# Drosophila melanogaster RpS29 Small ribosomal subunit protein uS14

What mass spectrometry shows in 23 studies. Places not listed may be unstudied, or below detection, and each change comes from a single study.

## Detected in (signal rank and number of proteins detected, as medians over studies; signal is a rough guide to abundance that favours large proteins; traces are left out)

• larva | rank 360 of 5100 (2 studies, 230 to 500)
• male accessory gland | rank 210 of 1500 (1 study)
• testis | rank 540 of 5700 (1 study)
• prepupa | rank 670 of 6900 (1 study)
• whole body | rank 590 of 4300 (2 studies, 580 to 600)
• female reproductive tract | rank 510 of 1700 (1 study)
• S2R+ cells | rank 920 of 4200 (1 study)
• S2 cells | rank 530 of 1400 (1 study)
• head | rank 1000 of 4600 (4 studies, 480 to 1300)
• S2 cells (Drosophila melanogaster with Cricket paralysis virus) | rank 550 of 1400 (1 study)
• flight muscle | rank 830 of 2200 (1 study)
• midgut | rank 780 of 1400 (3 studies, 610 to 850)
• preblastoderm embryo extract | rank 1300 of 2500 (1 study)

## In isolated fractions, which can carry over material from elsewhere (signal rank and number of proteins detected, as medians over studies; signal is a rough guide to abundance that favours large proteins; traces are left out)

• embryo, nucleus | rank 34 of 3600 (1 study)
• S2 cells, lipid droplets | rank 170 of 4100 (1 study)
• L2-4 cells, final pellet | rank 160 of 3300 (1 study)
• Kc167 cells, nucleus | rank 280 of 3600 (1 study)
• L2-4 cells, membranes | rank 370 of 3900 (1 study)
• L2-4 cells, soluble nuclear extract | rank 460 of 3800 (1 study)
• L2-4 cells, cytoplasm | rank 550 of 3300 (1 study)
• brain, mitochondria | rank 440 of 2000 (1 study)
• L2-4 cells, chromatin | rank 1000 of 3400 (1 study)

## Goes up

• salm knockdown vs wild type [indirect flight muscles of adult Drosophila melanogaster]: 1.9× (n=2)
• Fl(2)d knockdown vs lacZ control knockdown [Drosophila S2R+ cells]: 2.5× (n=4)

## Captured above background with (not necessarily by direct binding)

• Golgi Mgat2-TurboID vs cytosolic V5-TurboID labeling [NeutrAvidin pull-downs of biotinylated proteins from fat body of Drosophila melanogaster larvae 0 h after wing imaginal disc ablation]: 2.4× (n=3)
• ER BirA*G3-ER vs cytosolic V5-TurboID labeling [NeutrAvidin pull-downs of biotinylated proteins from fat body of Drosophila melanogaster larvae 0 h after wing imaginal disc ablation]: 2.5× (n=3)

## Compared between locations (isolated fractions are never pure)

• jump muscle vs flight muscle [Drosophila melanogaster]: 1.5× higher (n=2)